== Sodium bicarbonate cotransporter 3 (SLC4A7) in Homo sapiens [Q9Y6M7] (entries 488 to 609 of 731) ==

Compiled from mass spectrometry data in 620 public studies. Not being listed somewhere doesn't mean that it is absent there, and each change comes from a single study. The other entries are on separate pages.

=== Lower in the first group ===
vemurafenib (24 h) vs untreated, in human A375 melanoma cells: quantified only in untreated (n=3)
dexamethasone (1 µM, 48 h) vs untreated, in human A549 lung adenocarcinoma cells: 3.5-fold (n=4)
IFN-beta deltaS13 10x vs mock, in human A549 lung epithelial cells carrying an ISG15-promoter Renilla reporter (AIR cells): 1.5-fold (n=3)
adipogenic differentiation (14 days) vs undifferentiated, in human bone marrow-derived mesenchymal stromal cells expanded in culture: quantified only in MSC (n=5)
IFNα2a vs untreated, in cell surface-enriched proteins from primary human CD14+ monocytes cultured overnight: 1.6-fold (n=5)
1% O2 vs 20% O2 for 7 days, in primary human coronary artery endothelial cells cultured for 7 days: 1.6-fold (n=5)
cortical organoids (IDMA medium) vs undifferentiated iPSCs, in 10-week cortical organoids differentiated from human induced pluripotent stem cells vs human induced pluripotent stem cells (UCLiOO017-A-1 line): 1.9-fold (n=3)
p53 and p62 double knockdown vs control shRNA, in cultured human cancer cells carrying mutant p53 R273H: 1.5-fold (n=2)
Torin vs DMSO, in cultured human cells (FamC set): 1.4-fold (n=4)
rosiglitazone vs solvent control, in adipocytes differentiated in culture from stromal vascular fraction cells of human subcutaneous adipose tissue: 3.2-fold (n=7)
embryoid bodies vs iPSCs, in embryoid bodies differentiated from human hi12 iPSCs vs human hi12 induced pluripotent stem cells: 1.4-fold (n=3)
embryoid body differentiation vs undifferentiated stem cells, in embryoid bodies differentiated from human HS980 embryonic stem cells vs human HS980 embryonic stem cells: 1.3-fold (n=3)
Alzheimer's disease (Braak 4-6) vs non-demented controls (Braak 0-3), in frontal cortex tissue homogenates from human donors: 1.7-fold (n=30)
HSV-1 infection 36 h vs 0 h, in human gingival fibroblasts cultured in vitro: 1.6-fold (n=3)
HSV-1 infection 48 h vs 0 h, in human gingival fibroblasts cultured in vitro: 1.6-fold (n=3)
ADAM12S overexpression vs ZsGreen control, in human H1688 small cell lung cancer cells stably expressing ZsGreen: 1.8-fold (n=3)
IFNα2a vs untreated, in USP18 knockout, in human HAP1 cells: quantified only in KO (n=3)
BRG1 knockout after 8 months vs early time point, in human HCT116 colorectal cancer cells: 1.4-fold (n=2)
indisulam (24 h) vs DMSO, in human HCT116 cells: 1.7-fold (n=6)
non-peripartum cardiomyopathy vs healthy donors, in left ventricular myocardium of adult women: 1.3-fold (n=4)
ATP5F1B knockout vs wild type, in human HEK293 cells: 2.3-fold (n=3)
ATPAF1, ATPAF2 and FMC1 triple knockout vs wild type, in mitoplasts from human HEK293 cells: 1.8-fold (n=2)
chronic heat stress 39 °C for 1 day vs 37 °C, wild type, in human HEK293T cells: 2.1-fold (n=3)
chronic heat stress 39 °C for 4 days vs 37 °C, Hsp90α knockout, in human HEK293T cells: 1.8-fold (n=3)
TSPAN2 overexpression vs CD63 overexpression, in extracellular vesicles from human HEK-293T cells: 1.8-fold (n=3)
TSPAN3 overexpression vs CD63 overexpression, in extracellular vesicles from human HEK-293T cells: 1.7-fold (n=3)
CD44 siRNA knockdown vs control, in human Hs578T breast cancer cells: 1.4-fold (n=3)
10 µM DUBTAC A1 (48 h) vs DMSO, in human Huh7 cells: 1.7-fold (n=3)
Zika virus infection vs mock, in empty-vector control cells, in human Huh7.5 hepatoma cells transduced with lentivirus: 1.8-fold (n=4)
serum starvation (0.01% FBS, 1 day) vs complete medium, in proliferative early-passage human IMR90 lung fibroblasts: 1.6-fold (n=3)
day 1 vs day 0 of neuronal differentiation, in H9 human embryonic stem cells differentiating into induced neurons by NGN2 induction: 1.5-fold (n=2)
day 2 vs day 0 of neuronal differentiation, in H9 human embryonic stem cells differentiating into induced neurons by NGN2 induction: 1.8-fold (n=2)
day 4 vs day 0 of neuronal differentiation, in H9 human embryonic stem cells differentiating into induced neurons by NGN2 induction: 2.2-fold (n=2)
day 6 vs day 0 of neuronal differentiation, in H9 human embryonic stem cells differentiating into induced neurons by NGN2 induction: 2.1-fold (n=2); this study has 3 more such comparisons
9 days of differentiation vs undifferentiated iPSCs, in human iPSC-derived NGN2-induced glial-free excitatory neurons (igNeurons) differentiated from iPSCs: 2.1-fold (n=3)
day 7 of neuronal induction vs undifferentiated iPSCs, in human iPSC-derived cells carrying doxycycline-inducible NGN2, cultured feeder-free: 2.1-fold (n=3)
day 14 of neuronal induction vs undifferentiated iPSCs, in human iPSC-derived cells carrying doxycycline-inducible NGN2, cultured feeder-free: 2.3-fold (n=3)
iPSC-derived endothelial cells (day 21) vs undifferentiated iPSCs, in human iPSC-derived endothelial cells vs human induced pluripotent stem cells: 2.7-fold (n=3)
day 17 of differentiation vs day 0, in human induced pluripotent stem cells differentiated into keratinocytes in culture: 1.6-fold (n=5)
IFNγ plus LPS vs IL-4 (48 h), in macrophages differentiated from human induced pluripotent stem cells: 2-fold (n=3)
day 4 of differentiation vs day 0 iPSCs, in human Ff-I01 iPSCs differentiated into hepatocyte-like cells in 2D culture: 3.4-fold (n=2)
day 7 of differentiation vs day 0 iPSCs, in human Ff-I01 iPSCs differentiated into hepatocyte-like cells in 2D culture: 2.6-fold (n=3)
day 9 of differentiation vs day 0 iPSCs, in human Ff-I01 iPSCs differentiated into hepatocyte-like cells in 2D culture: 2.6-fold (n=3)
day 11 of differentiation vs day 0 iPSCs, in human Ff-I01 iPSCs differentiated into hepatocyte-like cells in 2D culture: 3.2-fold (n=3); this study has 3 more such comparisons
HOTAIRM1 shRNA knockdown vs non-target shRNA, in human LN-229 glioblastoma cells stably expressing shRNA: 2.3-fold (n=4)
STARD7 shRNA knockdown vs control shRNA, in human MCF7 breast cancer cells: 1.7-fold (n=3)
radioresistant vs parental (radiosensitive), in human MDA-MB-231 triple-negative breast cancer cells: 1.7-fold (n=3)
100 nM crenolanib vs DMSO control, in human MOLM-14 acute myeloid leukemia cells: 1.5-fold (n=3)
crenolanib plus HPI-1 combination vs DMSO control, in human MOLM-14 acute myeloid leukemia cells: 1.5-fold (n=3)
100 nM crenolanib vs DMSO control, in extracellular vesicles secreted by human MOLM-14 acute myeloid leukemia cells: 1.5-fold (n=3)
10 nM crenolanib plus 50 nM HPI-1 vs DMSO control, in extracellular vesicles secreted by human MOLM-14 acute myeloid leukemia cells: 1.6-fold (n=3)
M1 polarization (LPS + IFN-gamma) vs M2 polarization (IL-4 + IL-13), in in vitro polarized macrophages derived from blood monocytes of healthy donors: 3.6-fold (n=3)
IGF1 supplementation vs none, day 7 of differentiation, in primary human myotubes differentiated in culture from skeletal muscle myoblasts in serum-free medium: 2-fold (n=4)
IGF1 supplementation vs none, day 8 of differentiation, in primary human myotubes differentiated in culture from skeletal muscle myoblasts in serum-free medium: 1.8-fold (n=4)
IGF1 supplementation vs none, day 9 of differentiation, in primary human myotubes differentiated in culture from skeletal muscle myoblasts in serum-free medium: 2.6-fold (n=4)
day 10 vs day 1 of differentiation, without IGF1, in primary human myotubes differentiated in culture from skeletal muscle myoblasts in serum-free medium: 1.7-fold (n=4)
day 10 vs day 1 of differentiation, with IGF1, in primary human myotubes differentiated in culture from skeletal muscle myoblasts in serum-free medium: 3.5-fold (n=4)
ALKAL2 with lorlatinib vs ALKAL2 alone, 24 h, in human NB1 neuroblastoma cells: 1.3-fold (n=2)
sotorasib (3 days) vs DMSO, in human pancreatic ductal adenocarcinoma cells: 1.9-fold (n=3)
long-term zinc treatment vs untreated, in human PC-3 prostate cancer cells: 5.1-fold (n=3)
JNJ-64619178 plus indisulam (96 h) vs DMSO, in human PSN1 pancreatic cancer cells: 2-fold (n=8)
day 8 vs day 0 of neuronal induction, 2D culture, in human ReNcell neural stem cells differentiated into neurons: 1.4-fold (n=2)
day 18 vs day 0 of neuronal induction, 2D culture, in human ReNcell neural stem cells differentiated into neurons: 1.4-fold (n=2)
differentiated vs undifferentiated, wild type, in human SH-SY5Y neuroblastoma cells: 3.1-fold (n=3)
FT671 vs DMSO, undifferentiated, in human SH-SY5Y neuroblastoma cells: 1.7-fold (n=3)
500 nM decitabine vs untreated, in human SKOV3-IP1 ovarian cancer cells: 1.9-fold (n=3)
MZ1-resistant vs parental, in human SUM159 breast cancer cells: 2.8-fold (n=4)
DYRK1A knockdown (doxycycline 72 h) vs same cells without doxycycline, in human U251 glioblastoma cells carrying doxycycline-inducible shRNA: 2.4-fold (n=3)
DYRK1A shRNA vs scramble control, both with doxycycline for 72 h, in human U251 glioblastoma cells carrying doxycycline-inducible shRNA: 2.3-fold (n=3)
H2O2 (60 min) vs untreated, in chromatin fraction of human U2OS cells: 1.6-fold (n=4)
prostratin vs untreated, in human U937 promonocytic cells: 1.6-fold (n=3)
DON plus prostratin vs untreated, in human U937 promonocytic cells: 1.7-fold (n=3)

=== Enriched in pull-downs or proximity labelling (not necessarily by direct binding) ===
CAR-BirA BioID vs control construct, in streptavidin pull-downs from human 16HBE bronchial epithelial cells: 590-fold (n=4)
FLAG-SPSB1 pull-down vs empty vector pull-down, in anti-FLAG pull-downs from human 293FT cells: 7.2-fold (n=4)
HA-SARS-CoV-2 ORF3 pull-down vs control pull-down, in anti-HA pull-downs from human A549 cells expressing HA-tagged viral proteins: 8.9-fold (n=4)
wild-type KRAS PhastID pull-down vs no-bait control, in PhastID proximity-labeling streptavidin pull-downs from human A549 cells: 76-fold (n=3)
KRAS G12C PhastID pull-down vs no-bait control, in PhastID proximity-labeling streptavidin pull-downs from human A549 cells: 120-fold (n=3)
KRAS G12D PhastID pull-down vs no-bait control, in PhastID proximity-labeling streptavidin pull-downs from human A549 cells: 110-fold (n=3)
KRAS G12V PhastID pull-down vs no-bait control, in PhastID proximity-labeling streptavidin pull-downs from human A549 cells: 63-fold (n=3)
CD9-TurboID vs cytosolic TurboID, 30 min biotin, in streptavidin pull-downs of biotinylated proteins from CD9-knockout human A549 lung epithelial cells: 96-fold (n=3)
CD9-TurboID vs cytosolic TurboID, 60 min biotin, in streptavidin pull-downs of biotinylated proteins from CD9-knockout human A549 lung epithelial cells: 110-fold (n=3)
CD9-TurboID vs cytosolic TurboID, 240 min biotin, in streptavidin pull-downs of biotinylated proteins from CD9-knockout human A549 lung epithelial cells: 180-fold (n=3)
biotin vs no biotin in MyrPalm-BirA* cells, in streptavidin pull-downs from human cells expressing MyrPalm-BirA*: quantified only in MyrPalm plus biotin (n=4)
MyrPalm-BirA* with biotin vs non-targeted BirA*, in streptavidin pull-downs from human cells expressing MyrPalm-BirA* vs streptavidin pull-downs from human cells expressing BirA*: quantified only in MyrPalm plus biotin (n=3)
biotin vs no biotin in MyrPalm-BirA* cells, in streptavidin pull-downs from sucrose-gradient fractions of human cells expressing MyrPalm-BirA*: quantified only in MyrPalm plus biotin (n=3)
MyrPalm-BirA* with biotin vs non-targeted BirA*, in streptavidin pull-downs from sucrose-gradient fractions of human cells expressing MyrPalm-BirA* vs streptavidin pull-downs from sucrose-gradient fractions of human cells expressing BirA*: quantified only in MyrPalm plus biotin (n=2)
x-alk-TA probe with UV vs without UV, in neutravidin pull-downs of clicked probe-labeled proteins from human epithelial cancer cells: 2.7-fold (n=4)
CD47 pull-down vs control vector, in anti-HA pull-downs from human glioblastoma cells: 32-fold (n=3)
RNase H digestion of 28S rRNA vs no RNase H, in UV-crosslinked human HCT116 cells, RNA-crosslinked proteins released by targeted RNase H digestion: 2.1-fold (n=5)
Kir2.1 wild-type BioID vs transmembrane control BioID, in BirA*-FLAG bait BioID streptavidin pull-downs from human Flp-In T-REx 293 cells: 18-fold (n=3)
Kir2.1 Δ314-315 mutant BioID vs transmembrane control BioID, in BirA*-FLAG bait BioID streptavidin pull-downs from human Flp-In T-REx 293 cells: 6.6-fold (n=3)
wild-type iRhom2-3xHA pull-down vs GFP control, in anti-HA immunoprecipitates from human HEK293 cells stably expressing GFP or HA-tagged mouse iRhom2: quantified only in wild-type iRhom2 (n=3)
EPHB6-BirA*-FLAG pull-down vs YFP-BirA*-FLAG control, in streptavidin pull-downs from human Flp-In T-REx HEK293 cells expressing BirA* fusion proteins, treated with tetracycline and biotin: 18-fold (n=3)
TurboID-CFTR WT pull-down vs non-transfected cells, in streptavidin pull-downs of biotinylated proteins from human HEK293 cells: quantified only in TurboID-CFTR WT (n=4)
SLC4A4 pull-down vs GFP alone, in StrepTactin pull-downs from doxycycline-induced human HEK 293 cells overexpressing a Strep-HA-tagged bait: quantified only in SLC4A4 (n=2)
LYN-miniTurbo pull-down vs GFP-miniTurbo, both DMSO, in streptavidin pull-downs of miniTurbo proximity labelling in human Flp-In T-REx 293 cells: 11-fold (n=3)
EGFP-MAST1 truncation mast27 pull-down vs EGFP alone, in GFP-Trap pull-downs from human HEK293 cells overexpressing EGFP-tagged constructs: quantified only in MAST1 trunc 27 (n=3)
EGFP-MAST1 truncation mast168 pull-down vs EGFP alone, in GFP-Trap pull-downs from human HEK293 cells overexpressing EGFP-tagged constructs: quantified only in MAST1 trunc 168 (n=3)
TurboID-TMEM192 vs cytosolic TurboID-NES, both after starvation and replenishment, in streptavidin pull-downs of biotinylated proteins from human Flp-In T-REx 293 cells expressing TurboID fusions: 22-fold (n=3)
biotinylated glycoproteins vs non-biotinylated background, parental cells, in cell surface of human 293T cells: 1200-fold (n=4)
biotinylated glycoproteins vs non-biotinylated background, TECPR2 mutant cells, in cell surface of human 293T cells: 2200-fold (n=4)
miniTurbo-CSNK1G1 (30 min biotin) vs miniTurbo-V5 alone (60 min biotin), in streptavidin pull-downs from human HEK293T cells: quantified only in CK1γ1 bait (n=3)
miniTurbo-CSNK1G2 (30 min biotin) vs miniTurbo-V5 alone (60 min biotin), in streptavidin pull-downs from human HEK293T cells: quantified only in CK1γ2 bait (n=3)
miniTurbo-CSNK1G3 (30 min biotin) vs miniTurbo-V5 alone (60 min biotin), in streptavidin pull-downs from human HEK293T cells: quantified only in CK1γ3 bait (n=3)
Af1521 beads vs empty beads, with wild-type PARP14 expressed, in Af1521 macrodomain pull-downs from human HEK293T cells expressing YFP-PARP14 vs empty control-bead pull-downs from human HEK293T cells expressing YFP-PARP14: quantified only in WT Af1521 (n=5, technical repeats)
EPHA2-BirA*-FLAG BioID vs YFP-BirA*-FLAG control, in streptavidin pull-downs from human HEK293 T-REx cells expressing BirA*-FLAG fusions, induced with tetracycline and treated with biotin: 26-fold (n=3)
EV RNA-tagged pull-down vs control, 3 h co-incubation, in RNA-binding protein pull-downs from human Jurkat T cells co-incubated with EVs from RBE cells: 3.8-fold (n=3)
EV RNA-tagged pull-down vs control, 5 h co-incubation, in RNA-binding protein pull-downs from human Jurkat T cells co-incubated with EVs from RBE cells: 4.9-fold (n=3)
AXL-BirA-HA pull-down vs BirA-HA alone, both stimulated with GAS6, in BioID streptavidin pull-downs from human LN229 glioblastoma cells: quantified only in AXL bait GAS6 (n=3)
galectin-9 IP vs isotype IgG IP, in anti-galectin-9 immunoprecipitates from human monocyte-derived dendritic cells vs anti-IgG isotype control immunoprecipitates from human monocyte-derived dendritic cells: 18-fold (n=3)
TYK2-TurboID vs TurboID-GFP-NES, no IFN-α2, in streptavidin pull-downs of biotinylated proteins from human MRC-5/hTERT lung fibroblasts expressing TurboID fusions: 6.9-fold (n=3)
BirA*-KRasG12V pull-down vs BirA* alone, cells on plastic dishes, in streptavidin pull-downs from a human pancreatic cell line (KP4, Suit-2 or h6c7) expressing BirA* constructs: 19-fold (n=3)
surface biotinylation pull-down vs non-biotinylated control, in KMT2A-rearranged B-cell precursor acute lymphoblastic leukemia patient-derived xenograft cells isolated from spleens of NSG mice: quantified only in Biotinylated (n=11)
biotin-labelled surface pull-down vs no-biotin control, in surface-biotinylated proteins from human U-87 MG glioblastoma cells: quantified only in U87 biotin (n=3)
surface-biotinylated capture vs control capture, normoxia, in streptavidin pull-downs from human U87MG glioma cells: quantified only in Surface normoxia (n=3)
surface-biotinylated capture vs control capture, hypoxia, in streptavidin pull-downs from human U87MG glioma cells: quantified only in Surface hypoxia (n=3)
endocytosed biotinylated capture vs control capture, normoxia, in streptavidin pull-downs from human U87MG glioma cells: quantified only in Endocytosed normoxia (n=3)
endocytosed biotinylated capture vs control capture, hypoxia, in streptavidin pull-downs from human U87MG glioma cells: quantified only in Endocytosed hypoxia (n=3)

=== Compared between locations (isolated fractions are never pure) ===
density fraction 8 vs fraction 1, in extracellular vesicles isolated by density gradient from postmortem brain tissue of individuals with Alzheimer's disease: 3.1-fold higher (n=5)
P1 subpopulation vs unfractionated bulk sEVs, in Homo sapiens cardiac progenitor cells extracellular vesicles: 2.5-fold higher (n=4)
P1 vs P2 subpopulation, in small extracellular vesicles from human cardiac progenitor cell cultures, SEC-separated: 2.3-fold higher (n=4)
membrane/organelle fraction vs cytosol, resting cells, in Homo sapiens CD4+ T cells: 2.9-fold higher (n=3)